atpE – ATP synthase subunit c, Pseudomonas aeruginosa [Q9HT15]

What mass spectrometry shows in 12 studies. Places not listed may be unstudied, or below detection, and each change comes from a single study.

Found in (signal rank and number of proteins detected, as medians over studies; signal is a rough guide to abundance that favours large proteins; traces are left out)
cultured cells (Pseudomonas aeruginosa with Pseudomonas phage phiKZ); #280 of 3000 (2 studies, 99 to 470)
intracellular in epithelial cells (Pseudomonas aeruginosa with Homo sapiens); #760 of 4200 (1 study)
cultured cells (Pseudomonas aeruginosa with Pseudomonas phage WCHPA-P1); #900 of 3400 (1 study)
cultured cells; #910 of 3100 (8 studies, middle half 420 to 1400)

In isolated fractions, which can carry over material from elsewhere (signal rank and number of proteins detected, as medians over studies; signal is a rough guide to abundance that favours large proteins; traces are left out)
cultured cells, membranes; #180 of 3600 (1 study)
cultured cells, soluble fraction; #450 of 2200 (1 study)

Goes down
Pseudomonas aeruginosa clinical isolate LESB58 grown in cation-adjusted Mueller-Hinton broth | hydrogen peroxide (2 h) vs untreated 2 h control | 7.8x (n=4)